**I79_004665 – Heat shock protein HSP 90-alpha, Cricetulus griseus**

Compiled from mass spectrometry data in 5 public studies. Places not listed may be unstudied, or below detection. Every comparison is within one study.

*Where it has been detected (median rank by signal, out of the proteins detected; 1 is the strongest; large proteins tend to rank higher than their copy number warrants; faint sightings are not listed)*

CHO-K1 cells  #41 of 4400 (3 studies, 12 to 77)
CHO-K1GS cells  #110 of 4700 (1 study)

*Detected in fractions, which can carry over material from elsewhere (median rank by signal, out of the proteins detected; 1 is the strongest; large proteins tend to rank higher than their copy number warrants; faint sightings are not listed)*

CHO cells, culture medium  #37 of 1400 (1 study)
CHO cells, subcellular fractions pooled  #92 of 4600 (1 study)